RRM domain-containing protein (C4B63_8g490) in Trypanosoma cruzi

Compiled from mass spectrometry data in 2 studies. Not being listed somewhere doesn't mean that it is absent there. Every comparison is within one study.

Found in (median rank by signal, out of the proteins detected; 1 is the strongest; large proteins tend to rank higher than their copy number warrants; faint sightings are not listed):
  trypomastigotes	#910 of 2300 (1 study)
  cultured cells	#1400 of 3200 (1 study)
  cultured cells (Trypanosoma cruzi with Rattus norvegicus)	#1800 of 3100 (1 study)

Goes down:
  Trypanosoma cruzi Sylvio X10 metacyclic trypomastigotes purified from culture vs Trypanosoma cruzi Sylvio X10 epimastigotes from axenic culture; metacyclic trypomastigotes vs epimastigotes: 2.1× (n=4)
  Trypanosoma cruzi Sylvio X10 amastigotes purified from infected H9-C2 cardiomyocyte cultures vs Trypanosoma cruzi Sylvio X10 epimastigotes from axenic culture; amastigotes vs epimastigotes: 1.6× (n=4)
  Trypanosoma cruzi Sylvio X10 cell culture-derived trypomastigotes from infected H9-C2 cardiomyocyte cultures vs Trypanosoma cruzi Sylvio X10 epimastigotes from axenic culture; cell-derived trypomastigotes vs epimastigotes: 1.6× (n=4)